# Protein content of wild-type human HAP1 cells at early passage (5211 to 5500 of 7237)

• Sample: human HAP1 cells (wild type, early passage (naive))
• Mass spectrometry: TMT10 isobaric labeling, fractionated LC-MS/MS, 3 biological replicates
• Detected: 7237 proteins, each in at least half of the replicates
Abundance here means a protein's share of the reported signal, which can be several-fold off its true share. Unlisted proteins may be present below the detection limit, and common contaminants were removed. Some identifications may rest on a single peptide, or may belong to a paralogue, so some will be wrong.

| Gene name | Name | Amount (ppm) | Detected in |
| --- | --- | --- | --- |
| MARCHF5 | E3 ubiquitin-protein ligase MARCHF5 | 24 | 3/3 |
| SYNM | Synemin | 24 | 3/3 |
| CNOT6L | CCR4-NOT transcription complex subunit 6-like | 24 | 3/3 |
| TRMU | Mitochondrial tRNA-specific 2-thiouridylase 1 | 24 | 3/3 |
| DUS1L | tRNA-dihydrouridine(16/17) synthase [NAD(P)(+)]-like | 24 | 3/3 |
| KIF18A | Kinesin-like protein KIF18A | 24 | 3/3 |
| ZGPAT | Zinc finger CCCH-type with G patch domain-containing protein | 24 | 3/3 |
| PHF12 | PHD finger protein 12 | 24 | 3/3 |
| KBTBD6 | Kelch repeat and BTB domain-containing protein 6 | 24 | 3/3 |
| EXOSC5 | Exosome complex component RRP46 | 24 | 3/3 |
| ABCA3 | ATP-binding cassette sub-family A member 3 | 24 | 3/3 |
| TOPORS | E3 ubiquitin-protein ligase Topors | 24 | 2/3 |
| DIP2A | Disco-interacting protein 2 homolog A | 24 | 2/3 |
| GTF2A2 | Transcription initiation factor IIA subunit 2 | 24 | 2/3 |
| TEFM | Transcription elongation factor, mitochondrial | 24 | 3/3 |
| NAGA | Alpha-N-acetylgalactosaminidase | 24 | 3/3 |
| CENPT | Centromere protein T | 24 | 3/3 |
| PAN3 | PAN2-PAN3 deadenylation complex subunit PAN3 | 24 | 3/3 |
| RC3H1 | Roquin-1 | 24 | 3/3 |
| MGMT | Methylated-DNA--protein-cysteine methyltransferase | 24 | 2/3 |
| MRPS33 | 28S ribosomal protein S33, mitochondrial | 24 | 3/3 |
| PTRH2 | Peptidyl-tRNA hydrolase 2, mitochondrial | 24 | 3/3 |
| PPP3CC | Serine/threonine-protein phosphatase 2B catalytic subunit gamma isoform | 24 | 2/3 |
| HMBOX1 | Homeobox-containing protein 1 | 24 | 3/3 |
| TMEM65 | Transmembrane protein 65 | 24 | 3/3 |
| BRCA2 | Breast cancer type 2 susceptibility protein | 24 | 3/3 |
| RAB5B | Ras-related protein Rab-5B | 24 | 3/3 |
| UBQLN1 | Ubiquilin-1 | 24 | 3/3 |
| IGF1R | Tyrosine-protein kinase receptor | 24 | 3/3 |
| BCL7A | B-cell CLL/lymphoma 7 protein family member A | 24 | 2/3 |
| FTL | Ferritin light chain | 24 | 3/3 |
| RADX | RPA-related protein RADX | 23 | 2/3 |
| NEK1 | Serine/threonine-protein kinase Nek1 | 23 | 2/3 |
| ARFRP1 | ADP-ribosylation factor-related protein 1 | 23 | 2/3 |
| PXMP2 | Peroxisomal membrane protein 2 | 23 | 3/3 |
| PPP2R3B | Serine/threonine-protein phosphatase 2A regulatory subunit B'' subunit beta | 23 | 2/3 |
| ARHGAP10 | Rho GTPase-activating protein 10 | 23 | 3/3 |
| CNIH4 | Protein cornichon homolog 4 | 23 | 3/3 |
| PDP1 | [Pyruvate dehydrogenase [acetyl-transferring]]-phosphatase 1, mitochondrial | 23 | 2/3 |
| STEAP1 | STEAP1 protein | 23 | 3/3 |
| NUBP2 | Cytosolic Fe-S cluster assembly factor NUBP2 | 23 | 3/3 |
| GMEB2 | Glucocorticoid modulatory element binding protein 2, isoform CRA_a | 23 | 3/3 |
| AGRN | Agrin | 23 | 3/3 |
| RTTN | Rotatin | 23 | 3/3 |
| LDB2 | LIM domain-binding protein 2 | 23 | 2/3 |
| POLR2M | DNA-directed RNA polymerase II subunit GRINL1A | 23 | 3/3 |
| ZNF219 | Zinc finger protein 219 | 23 | 3/3 |
| ING1 | Inhibitor of growth protein 1 | 23 | 3/3 |
| NKIRAS2 | NF-kappa-B inhibitor-interacting Ras-like protein 2 | 23 | 2/3 |
| EXOG | Nuclease EXOG, mitochondrial | 23 | 3/3 |
| LPGAT1 | Acyl-CoA:lysophosphatidylglycerol acyltransferase 1 | 23 | 2/3 |
| MPLKIP | M-phase-specific PLK1-interacting protein | 23 | 3/3 |
| CEP128 | Centrosomal protein of 128 kDa | 23 | 2/3 |
| TMEM263 | Transmembrane protein 263 | 23 | 3/3 |
| RAB33A | Ras-related protein Rab-33A | 23 | 3/3 |
| GALNT1 | Polypeptide N-acetylgalactosaminyltransferase 1 | 23 | 3/3 |
| UBE2R2 | Ubiquitin-conjugating enzyme E2 R2 | 23 | 3/3 |
| CCDC91 | Coiled-coil domain-containing protein 91 | 23 | 2/3 |
| DENND5A | DENN domain-containing protein 5A | 23 | 3/3 |
| KHDC4 | KH homology domain-containing protein 4 | 23 | 3/3 |
| CERS6 | Ceramide synthase 6 | 23 | 2/3 |
| C4B_2 | Complement C4-B | 23 | 3/3 |
| MYL6B | Myosin light chain 6B | 23 | 3/3 |
| CENPU | Centromere protein U | 23 | 3/3 |
| DTNBP1 | Dysbindin | 23 | 3/3 |
| HMGN4 | High mobility group nucleosome-binding domain-containing protein 4 | 23 | 3/3 |
| DCTN6 | Dynactin subunit 6 | 23 | 3/3 |
| CHMP6 | Charged multivesicular body protein 6 | 23 | 3/3 |
| NUDT11 | Diphosphoinositol polyphosphate phosphohydrolase 3-beta | 23 | 3/3 |
| MALT1 | Mucosa-associated lymphoid tissue lymphoma translocation protein 1 | 23 | 3/3 |
| HAAO | 3-hydroxyanthranilate 3,4-dioxygenase | 23 | 3/3 |
| ZNF574 | HCG1643764, isoform CRA_b | 23 | 3/3 |
| ZNF385B | Zinc finger protein 385B | 23 | 3/3 |
| NSMCE2 | E3 SUMO-protein ligase NSE2 | 23 | 3/3 |
| ADPGK | ADP-dependent glucokinase | 23 | 3/3 |
| DENND10 | DENN domain-containing protein 10 | 23 | 2/3 |
| C16ORF58 | RUS1 family protein C16orf58 | 23 | 3/3 |
| LIN54 | Protein lin-54 homolog | 23 | 3/3 |
| NBEAL1 | Neurobeachin-like protein 1 | 23 | 2/3 |
| KIF13A | Kinesin-like protein KIF13A | 23 | 3/3 |
| CMTM3 | CKLF-like MARVEL transmembrane domain-containing protein 3 | 23 | 2/3 |
| NBEAL2 | Neurobeachin-like protein 2 | 23 | 3/3 |
| ICE1 | Little elongation complex subunit 1 | 23 | 3/3 |
| NEK6 | Serine/threonine-protein kinase Nek6 | 23 | 2/3 |
| RBMS1 | RNA-binding motif, single-stranded-interacting protein 1 | 23 | 3/3 |
| ASDURF | ASNSD1 upstream open reading frame protein | 23 | 2/3 |
| RING1 | E3 ubiquitin-protein ligase RING1 | 23 | 3/3 |
| MPC2 | Mitochondrial pyruvate carrier 2 | 23 | 3/3 |
| TRIM3 | Tripartite motif-containing protein 3 | 23 | 3/3 |
| SLC25A17 | Peroxisomal membrane protein PMP34 | 23 | 3/3 |
| NUDT4 | Diphosphoinositol polyphosphate phosphohydrolase 2 | 23 | 3/3 |
| SBF2 | Myotubularin-related protein 13 | 23 | 3/3 |
| VKORC1L1 | Vitamin K epoxide reductase complex subunit 1-like protein 1 | 23 | 2/3 |
| BRIP1 | Fanconi anemia group J protein | 23 | 3/3 |
| RESF1 | Retroelement silencing factor 1 | 23 | 3/3 |
| TFE3 | Transcription factor E3 | 22 | 2/3 |
| CXorf38 | Uncharacterized protein CXorf38 | 22 | 3/3 |
| PIK3R1 | Phosphatidylinositol 3-kinase regulatory subunit alpha | 22 | 3/3 |
| MVB12A | Multivesicular body subunit 12A | 22 | 3/3 |
| PHF20L1 | PHD finger protein 20-like protein 1 | 22 | 3/3 |
| TMEM160 | Transmembrane protein 160 | 22 | 3/3 |
| UNC119 | Protein unc-119 homolog A | 22 | 3/3 |
| PHLDB1 | Pleckstrin homology-like domain family B member 1 | 22 | 3/3 |
| CBLL1 | E3 ubiquitin-protein ligase Hakai | 22 | 3/3 |
| RFX5 | DNA-binding protein RFX5 | 22 | 3/3 |
| SMYD4 | Protein-lysine N-methyltransferase SMYD4 | 22 | 3/3 |
| AIF1L | Allograft inflammatory factor 1-like | 22 | 3/3 |
| VANGL2 | Vang-like protein 2 | 22 | 3/3 |
| ASXL1 | Additional sex combs like 1 (Drosophila), isoform CRA_d | 22 | 3/3 |
| ALG14 | UDP-N-acetylglucosamine transferase subunit ALG14 | 22 | 3/3 |
| CLN5 | Ceroid-lipofuscinosis neuronal protein 5 | 22 | 3/3 |
| PDCD2L | Programmed cell death protein 2-like | 22 | 3/3 |
| COL6A2 | Collagen alpha-2(VI) chain | 22 | 3/3 |
| GSTCD | Glutathione S-transferase C-terminal domain-containing protein | 22 | 3/3 |
| ZDHHC7 | Palmitoyltransferase ZDHHC7 | 22 | 3/3 |
| ATP13A3 | Polyamine-transporting ATPase 13A3 | 22 | 3/3 |
| ZMYM1 | Zinc finger MYM-type protein 1 | 22 | 3/3 |
| MTFR1 | Mitochondrial fission regulator 1 | 22 | 3/3 |
| SENP2 | Sentrin-specific protease 2 | 22 | 3/3 |
| SALL2 | Sal-like protein 2 | 22 | 3/3 |
| RPA3 | Replication protein A 14 kDa subunit | 22 | 3/3 |
| SDF2 | Stromal cell-derived factor 2 | 22 | 3/3 |
| MYO19 | Unconventional myosin-XIX | 22 | 3/3 |
| PARP9 | Protein mono-ADP-ribosyltransferase PARP9 | 22 | 3/3 |
| GPRC5C | G-protein-coupled receptor family C group 5 member C | 22 | 3/3 |
| FAM3A | Family with sequence similarity 3, member A, isoform CRA_c | 22 | 2/3 |
| RWDD4 | RWD domain containing 4A | 22 | 3/3 |
| POLR1D | DNA-directed RNA polymerases I and III subunit RPAC2 | 22 | 3/3 |
| WDR24 | GATOR2 complex protein WDR24 | 22 | 3/3 |
| COQ6 | Ubiquinone biosynthesis monooxygenase COQ6, mitochondrial | 22 | 3/3 |
| CYBA | Cytochrome b-245 light chain | 22 | 2/3 |
| MASTL | Serine/threonine-protein kinase greatwall | 22 | 3/3 |
| HOOK2 | Protein Hook homolog 2 | 22 | 3/3 |
| ZNF100 | Zinc finger protein 100 | 22 | 2/3 |
| MED4 | Mediator of RNA polymerase II transcription subunit 4 | 22 | 3/3 |
| ENTR1 | Endosome-associated-trafficking regulator 1 | 22 | 2/3 |
| MTFP1 | Mitochondrial fission process protein 1 | 22 | 3/3 |
| ALKBH3 | Alpha-ketoglutarate-dependent dioxygenase alkB homolog 3 | 22 | 2/3 |
| CYB5R4 | Cytochrome b5 reductase 4 | 22 | 3/3 |
| RAB5IF | GEL complex subunit OPTI | 22 | 3/3 |
| SCRN2 | Secernin-2 | 22 | 3/3 |
| AVEN | Cell death regulator Aven | 22 | 3/3 |
| ERG28 | Ergosterol biosynthetic protein 28 homolog | 22 | 2/3 |
| RNASEH1 | Ribonuclease H1 | 22 | 3/3 |
| KBTBD11 | Kelch repeat and BTB domain-containing protein 11 | 22 | 3/3 |
| REEP2 | Receptor expression-enhancing protein | 22 | 2/3 |
| SLC31A1 | High affinity copper uptake protein 1 | 22 | 3/3 |
| CLGN | Calmegin | 22 | 3/3 |
| RAD54L | DNA repair and recombination protein RAD54-like | 22 | 2/3 |
| WDFY1 | WD repeat and FYVE domain-containing protein 1 | 22 | 3/3 |
| PANK2 | Pantothenate kinase 2, mitochondrial | 22 | 2/3 |
| MANBA | Beta-mannosidase | 22 | 3/3 |
| MRPS21 | Small ribosomal subunit protein bS21m | 22 | 3/3 |
| GEMIN8 | Gem-associated protein 8 | 22 | 2/3 |
| WASHC2A | WASH complex subunit 2A | 22 | 2/3 |
| RAB22A | Ras-related protein Rab-22A | 22 | 3/3 |
| ARB2A | Cotranscriptional regulator ARB2A | 22 | 3/3 |
| DGUOK | Deoxyguanosine kinase, mitochondrial | 22 | 3/3 |
| CHML | Rab proteins geranylgeranyltransferase component A 2 | 22 | 3/3 |
| VMP1 | Vacuole membrane protein 1 | 22 | 3/3 |
| TRAF3IP1 | TRAF3-interacting protein 1 | 22 | 3/3 |
| TFCP2 | Alpha-globin transcription factor CP2 | 22 | 2/3 |
| GTF2H3 | General transcription factor IIH subunit 3 | 22 | 3/3 |
| ZNF346 | Zinc finger protein 346 | 22 | 3/3 |
| GDPGP1 | GDP-D-glucose phosphorylase 1 | 22 | 3/3 |
| TMEM115 | Transmembrane protein 115 | 22 | 3/3 |
| SENP5 | Sentrin-specific protease 5 | 22 | 3/3 |
| LARP1B | La-related protein 1B | 21 | 3/3 |
| LRRC8C | Volume-regulated anion channel subunit LRRC8C | 21 | 3/3 |
| CD46 | Membrane cofactor protein | 21 | 3/3 |
| C5orf22 | UPF0489 protein C5orf22 | 21 | 3/3 |
| SFT2D3 | Vesicle transport protein SFT2C | 21 | 3/3 |
| PARP16 | Protein mono-ADP-ribosyltransferase PARP16 | 21 | 3/3 |
| TRAM1 | Translocating chain-associated membrane protein 1 | 21 | 3/3 |
| CCDC167 | Coiled-coil domain-containing protein 167 | 21 | 3/3 |
| GABRB3 | Gamma-aminobutyric acid receptor subunit beta-3 | 21 | 3/3 |
| IGSF3 | Immunoglobulin superfamily member 3 | 21 | 2/3 |
| TGFB1 | Transforming growth factor beta-1 proprotein | 21 | 3/3 |
| RNF5 | E3 ubiquitin-protein ligase RNF5 | 21 | 3/3 |
| BORCS6 | BLOC-1-related complex subunit 6 | 21 | 3/3 |
| ZBTB40 | Zinc finger and BTB domain-containing protein 40 | 21 | 3/3 |
| LSM11 | U7 snRNA-associated Sm-like protein LSm11 | 21 | 3/3 |
| CCNC | Cyclin-C | 21 | 3/3 |
| FLVCR1 | Choline/ethanolamine transporter FLVCR1 | 21 | 3/3 |
| TPP1 | Tripeptidyl-peptidase 1 | 21 | 3/3 |
| MAP4K2 | Mitogen-activated protein kinase kinase kinase kinase | 21 | 3/3 |
| CHCHD2 | Coiled-coil-helix-coiled-coil-helix domain-containing protein 2 | 21 | 2/3 |
| ARSK | Arylsulfatase K | 21 | 3/3 |
| DENND4A | C-myc promoter-binding protein | 21 | 3/3 |
| TPD52 | Tumor protein D52 | 21 | 3/3 |
| RUFY2 | RUN and FYVE domain-containing protein 2 | 21 | 3/3 |
| POT1 | POT1 protection of telomeres 1 homolog (S. pombe), isoform CRA_a | 21 | 3/3 |
| PPARD | Peroxisome proliferator-activated receptor delta | 21 | 2/3 |
| IFT27 | Intraflagellar transport protein 27 homolog | 21 | 2/3 |
| MTCL1 | Microtubule cross-linking factor 1 | 21 | 3/3 |
| SLC43A2 | Large neutral amino acids transporter small subunit 4 | 21 | 2/3 |
| CASP2 | Caspase-2 | 21 | 3/3 |
| RFX7 | DNA-binding protein RFX7 | 21 | 3/3 |
| GOLGA7 | Golgin subfamily A member 7 | 21 | 2/3 |
| COX18 | COX18 protein | 21 | 3/3 |
| UXS1 | UDP-glucuronic acid decarboxylase 1 | 21 | 3/3 |
| CPSF4 | Cleavage and polyadenylation specificity factor subunit 4 | 21 | 3/3 |
| TPPP | Tubulin polymerization-promoting protein | 21 | 3/3 |
| SAR1A | Small COPII coat GTPase SAR1A | 21 | 3/3 |
| GNPTAB | N-acetylglucosamine-1-phosphotransferase subunits alpha/beta | 21 | 3/3 |
| TBC1D24 | TBC1 domain family member 24 | 21 | 3/3 |
| CFAP36 | Cilia- and flagella-associated protein 36 | 21 | 2/3 |
| NCKIPSD | NCK-interacting protein with SH3 domain | 21 | 3/3 |
| MKKS | Alternative protein MKKS | 21 | 3/3 |
| TROAP | Tastin | 21 | 3/3 |
| PIK3CA | Phosphatidylinositol 4,5-bisphosphate 3-kinase catalytic subunit alpha isoform | 21 | 3/3 |
| TRIM11 | E3 ubiquitin-protein ligase TRIM11 | 21 | 3/3 |
| PDCD6 | HCG1985580, isoform CRA_c | 21 | 3/3 |
| CASP8AP2 | CASP8-associated protein 2 | 21 | 3/3 |
| SLC6A8 | Sodium- and chloride-dependent creatine transporter 1 | 21 | 3/3 |
| C6ORF203 | Mitochondrial transcription rescue factor 1 | 21 | 2/3 |
| PPFIA3 | Liprin-alpha-3 | 21 | 3/3 |
| EOGT | EGF domain-specific O-linked N-acetylglucosamine transferase | 21 | 2/3 |
| CKS2 | Cyclin-dependent kinases regulatory subunit 2 | 21 | 3/3 |
| ATP11A | Phospholipid-transporting ATPase | 21 | 3/3 |
| SEC14L1 | SEC14-like protein 1 | 20 | 2/3 |
| CLN6 | Ceroid-lipofuscinosis neuronal protein 6 | 20 | 3/3 |
| SDC2 | Syndecan | 20 | 2/3 |
| ABHD17B | Alpha/beta hydrolase domain-containing protein 17B | 20 | 3/3 |
| FAM76B | Protein FAM76B | 20 | 3/3 |
| LAMTOR1 | Ragulator complex protein LAMTOR1 | 20 | 3/3 |
| HSPA1L | Heat shock 70 kDa protein 1-like | 20 | 2/3 |
| CAVIN1 | Caveolae-associated protein 1 | 20 | 3/3 |
| TAPT1 | Transmembrane anterior posterior transformation protein 1 homolog | 20 | 3/3 |
| ARVCF | Armadillo repeat protein deleted in velo-cardio-facial syndrome | 20 | 3/3 |
| KCT2 | Keratinocyte-associated transmembrane protein 2 | 20 | 3/3 |
| RAB6B | Ras-related protein Rab-6B | 20 | 3/3 |
| CTTNBP2 | Cortactin-binding protein 2 | 20 | 3/3 |
| ASB6 | Ankyrin repeat and SOCS box protein 6 | 20 | 3/3 |
| SEMA6A | Sema domain, transmembrane domain (TM), and cytoplasmic domain, (Semaphorin) 6A, isoform CRA_d | 20 | 3/3 |
| FNDC3B | Fibronectin type III domain-containing protein 3B | 20 | 3/3 |
| SIRT3 | NAD-dependent protein deacetylase sirtuin-3, mitochondrial | 20 | 3/3 |
| RAPGEF1 | Rap guanine nucleotide exchange factor 1 | 20 | 3/3 |
| SINHCAF | SIN3-HDAC complex-associated factor | 20 | 2/3 |
| DOLPP1 | Dolichyldiphosphatase 1 | 20 | 3/3 |
| JADE1 | Protein Jade-1 | 20 | 3/3 |
| PRKCZ | Protein kinase C zeta type | 20 | 3/3 |
| SEL1L3 | Protein sel-1 homolog 3 | 20 | 3/3 |
| WIPI2 | WD repeat domain phosphoinositide-interacting protein 2 | 20 | 3/3 |
| SLC35B2 | Adenosine 3'-phospho 5'-phosphosulfate transporter 1 | 20 | 3/3 |
| COMMD1 | COMM domain-containing protein 1 | 20 | 3/3 |
| TP53I11 | Tumor protein p53-inducible protein 11 | 20 | 3/3 |
| VPS37B | Vacuolar protein sorting-associated protein 37B | 20 | 2/3 |
| TATDN3 | Deoxyribonuclease TATDN3 | 20 | 2/3 |
| NDUFAF3 | NADH dehydrogenase [ubiquinone] 1 alpha subcomplex assembly factor 3 | 20 | 3/3 |
| KLHL26 | Kelch-like protein 26 | 20 | 2/3 |
| FBXL6 | F-box/LRR-repeat protein 6 | 20 | 3/3 |
| EXOSC6 | Exosome complex component MTR3 | 20 | 3/3 |
| GAS2L3 | GAS2-like protein 3 | 20 | 3/3 |
| SLC39A14 | Zinc transporter ZIP14 | 20 | 3/3 |
| CCNL2 | Cyclin-L2 | 20 | 3/3 |
| FGF2 | Fibroblast growth factor | 20 | 2/3 |
| CMIP | C-Maf-inducing protein | 20 | 2/3 |
| PDK2 | [Pyruvate dehydrogenase (acetyl-transferring)] kinase isozyme 2, mitochondrial | 20 | 2/3 |
| BIN3 | Bridging integrator 3 | 20 | 3/3 |
| GCHFR | GTP cyclohydrolase 1 feedback regulatory protein | 20 | 2/3 |
| CLDN3 | Claudin-3 | 20 | 3/3 |
| PARD6B | Partitioning defective 6 homolog beta | 20 | 3/3 |
| MOB4 | MOB-like protein phocein | 20 | 3/3 |
| MED30 | Mediator of RNA polymerase II transcription subunit 30 | 20 | 3/3 |
| PREX1 | Phosphatidylinositol 3,4,5-trisphosphate-dependent Rac exchanger 1 protein | 20 | 2/3 |
| MED18 | Mediator of RNA polymerase II transcription subunit 18 | 20 | 2/3 |
| HRAS | GTPase HRas | 20 | 3/3 |
| LMCD1 | LIM and cysteine-rich domains protein 1 | 20 | 3/3 |
| DNASE2 | Deoxyribonuclease-2-alpha | 20 | 3/3 |
| TPD52L1 | Tumor protein D53 | 20 | 3/3 |
| KIAA1211 | Capping protein inhibiting regulator of actin dynamics | 20 | 3/3 |
| STIL | SCL-interrupting locus protein | 20 | 3/3 |
| LSM7 | U6 snRNA-associated Sm-like protein LSm7 | 20 | 3/3 |
| WASHC2C | WASH complex subunit 2C | 20 | 3/3 |
| FASTKD1 | FAST kinase domain-containing protein 1, mitochondrial | 20 | 3/3 |
| ACSF2 | Acyl-CoA synthetase family member 2, mitochondrial | 20 | 3/3 |
| PHF19 | PHD finger protein 19 | 20 | 3/3 |
| SLC12A9 | Solute carrier family 12 member 9 | 20 | 3/3 |
| PLSCR1 | Phospholipid scramblase 1 | 20 | 3/3 |
| UHRF2 | E3 ubiquitin-protein ligase UHRF2 | 20 | 3/3 |
| PPIC | Peptidyl-prolyl cis-trans isomerase C | 20 | 2/3 |
| ZNF143 | Zinc finger protein 143 | 20 | 3/3 |
| RHBDF2 | Inactive rhomboid protein 2 | 20 | 3/3 |
| CTIF | CBP80/20-dependent translation initiation factor | 20 | 3/3 |
| PRUNE1 | Exopolyphosphatase PRUNE1 | 20 | 3/3 |
| FBN2 | Fibrillin-2 | 20 | 3/3 |
| C9JAW5 | HIG1 domain-containing protein | 20 | 3/3 |
| CASKIN2 | Caskin-2 | 20 | 3/3 |
| NUDT3 | Diphosphoinositol polyphosphate phosphohydrolase 1 | 19 | 2/3 |